## PA2G4 (Proliferation-associated 2G4) in Bos taurus [Q3ZBH5]

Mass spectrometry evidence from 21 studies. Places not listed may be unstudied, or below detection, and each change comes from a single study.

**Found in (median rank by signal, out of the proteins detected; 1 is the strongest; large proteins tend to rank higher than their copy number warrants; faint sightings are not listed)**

* MDBK cells (Bos taurus with Caprine alphaherpesvirus 1)  #100 of 3100 (1 study)
* MDBK cells  #110 of 3100 (1 study)
* rumen epithelium  #200 of 3000 (1 study)
* myoblasts  #470 of 4800 (1 study)
* granulosa cells  #450 of 4100 (1 study)
* blastocyst  #330 of 2200 (2 studies, 260 to 410)
* testis  #480 of 4400 (1 study)
* submandibular gland  #400 of 3100 (1 study)
* cumulus cells  #380 of 2100 (1 study)
* kidney  #660 of 5200 (1 study)
* anterior pituitary  #590 of 3800 (1 study)
* arcuate nucleus  #690 of 4300 (1 study)
* corpus luteum  #470 of 1700 (1 study)
* endometrial epithelial cells  #550 of 1700 (1 study)
* vitreous humor  #530 of 1200 (1 study)
* milk somatic cells  #730 of 1500 (1 study)
* 8-12 cell embryo  #900 of 1600 (1 study)
* sperm  #1000 of 2100 (2 studies, 1000 to 1100)
* 4-6 cell embryo  #940 of 1600 (1 study)
* embryo  #990 of 1700 (1 study)

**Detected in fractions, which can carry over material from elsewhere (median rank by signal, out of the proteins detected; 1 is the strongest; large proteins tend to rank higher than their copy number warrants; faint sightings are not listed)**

* BL20 cells, extracellular vesicles (Bos taurus with Theileria annulata)  #140 of 810 (1 study)
* ovarian medulla, decellularized extracellular matrix  #400 of 2200 (1 study)
* endometrium, decellularized extracellular matrix  #390 of 1900 (1 study)
* oviduct, decellularized extracellular matrix  #670 of 2500 (1 study)

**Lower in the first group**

* corpus luteum of German Fleckvieh dairy cows | estrous cycle day 8-12 vs day 5-7 | 2.7x (n=8)
* corpus luteum of German Fleckvieh dairy cows | pregnancy month >7 vs month 1-2 | 3.1x (n=8)
* primary bovine myoblast lines derived from skeletal muscle and expanded in culture | conventional differentiation medium vs undifferentiated myoblasts in myoblast medium | 2x (n=2)